Expansin-A4 (EXPA4), Arabidopsis thaliana

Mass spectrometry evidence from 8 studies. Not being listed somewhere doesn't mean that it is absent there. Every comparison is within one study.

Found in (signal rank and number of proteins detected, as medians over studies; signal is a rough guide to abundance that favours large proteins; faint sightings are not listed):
root: no. 810 of 7600 (3 studies, 760 to 2000)
seed: no. 1400 of 7800 (1 study)
cell suspension culture: no. 1300 of 4800 (1 study)
leaf: no. 1800 of 4300 (1 study)

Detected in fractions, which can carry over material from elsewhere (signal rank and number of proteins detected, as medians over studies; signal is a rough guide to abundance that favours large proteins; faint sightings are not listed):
cell suspension culture, soluble fraction: no. 670 of 6000 (1 study)

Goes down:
imbibed (48 h) vs after-ripened seeds, monosomal fraction, in seeds of Arabidopsis thaliana accession Cvi-0: quantified only in Cvi AR mono (n=3)